NCU09380, Pumilio domain-containing protein, Neurospora crassa

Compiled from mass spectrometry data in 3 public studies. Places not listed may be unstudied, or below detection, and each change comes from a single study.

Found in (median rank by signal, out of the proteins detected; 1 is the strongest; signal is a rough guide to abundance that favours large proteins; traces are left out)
• mycelium — no. 860 of 3600 (1 study)
• cultured cells — no. 930 of 3200 (2 studies, 750 to 1100)
• conidia — no. 1500 of 3600 (1 study)